# HTH-type transcriptional regulator AcrR (acrR), Escherichia coli

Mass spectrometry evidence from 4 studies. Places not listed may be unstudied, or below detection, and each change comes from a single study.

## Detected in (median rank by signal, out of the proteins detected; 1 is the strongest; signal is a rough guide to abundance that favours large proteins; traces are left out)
• cultured cells: no. 1300 of 2200 (2 studies, 1100 to 1400)
• cultured cells (Escherichia coli with Escherichia virus T7): no. 1500 of 2700 (1 study)

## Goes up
• tolC ybjP double deletion vs wild type, exponential phase, in Escherichia coli BW25113 cells grown in Mueller Hinton broth, exponential phase: 1.9x (n=3)